Arabidopsis thaliana EXPA17 – Putative expansin-A17

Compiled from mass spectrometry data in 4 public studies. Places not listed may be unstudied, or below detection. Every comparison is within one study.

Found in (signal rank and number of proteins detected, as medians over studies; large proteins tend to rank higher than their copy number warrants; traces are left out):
  root [no. 2600 of 5700 (4 studies, 1200 to 3000)]

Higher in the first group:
  10 mM KNO3 vs 1 mM KNO3, in Col-0 wild type — roots of 11-day-old Arabidopsis thaliana seedlings — 2× (n=4)
  10 mM KNO3 vs 1 mM KNO3, in anac mutant — roots of 11-day-old Arabidopsis thaliana seedlings — 1.7× (n=3)